XP_003131575.2, puromycin-sensitive aminopeptidase, Sus scrofa

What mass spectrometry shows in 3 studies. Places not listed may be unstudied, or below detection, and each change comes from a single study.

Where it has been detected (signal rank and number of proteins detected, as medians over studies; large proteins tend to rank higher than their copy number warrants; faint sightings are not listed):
- muscle satellite cells  no. 440 of 2700 (1 study)
- skeletal muscle (thigh)  no. 460 of 1700 (1 study)
- skeletal muscle (upper arm)  no. 460 of 1600 (1 study)
- heart  no. 480 of 1300 (2 studies, 440 to 530)
- triceps brachii muscle  no. 420 of 950 (1 study)
- biceps femoris muscle  no. 410 of 910 (1 study)
- skeletal muscle  no. 580 of 1800 (2 studies, 560 to 600)